# Arabidopsis thaliana Nuclear transcription factor Y subunit B-1 (NFYB1)

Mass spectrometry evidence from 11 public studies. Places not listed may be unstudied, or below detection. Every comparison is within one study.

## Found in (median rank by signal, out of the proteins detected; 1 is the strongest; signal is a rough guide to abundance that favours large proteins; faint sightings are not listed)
cultured cells	#1000 of 4700 (2 studies, 700 to 1300)
root	#1800 of 6200 (2 studies, 870 to 2800)
seed	#2700 of 7800 (1 study)
seedling	#3800 of 6500 (2 studies, 3700 to 3900)

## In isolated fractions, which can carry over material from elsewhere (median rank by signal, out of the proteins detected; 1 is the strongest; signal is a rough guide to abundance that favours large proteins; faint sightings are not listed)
seed, monosomes	#1700 of 6300 (1 study)

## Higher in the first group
pNHP1 line vs wild type [leaves of 28-day-old Arabidopsis thaliana plants]: 2.1x (n=3)
pNHP2 line vs wild type [leaves of 28-day-old Arabidopsis thaliana plants]: 1.7x (n=3)
Cvi-0 vs Col-0, imbibed seeds, polysomal fraction [seeds of Arabidopsis thaliana accession Cvi-0 vs seeds of Arabidopsis thaliana accession Col-0]: 3.4x (n=3)
lon1-1 mutant vs wild type Col-0 [8-day-old dark-grown seedlings of Arabidopsis thaliana]: 2.1x (n=3)

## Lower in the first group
24 h white light vs 0 h (etiolated) [whole seedlings of Arabidopsis thaliana Col-0 grown 3 days in the dark]: 6.6x (n=3)
48 h white light vs 0 h (etiolated) [whole seedlings of Arabidopsis thaliana Col-0 grown 3 days in the dark]: 6.4x (n=3)
72 h white light vs 0 h (etiolated) [whole seedlings of Arabidopsis thaliana Col-0 grown 3 days in the dark]: 33x (n=3)
96 h white light vs 0 h (etiolated) [whole seedlings of Arabidopsis thaliana Col-0 grown 3 days in the dark]: 58x (n=3)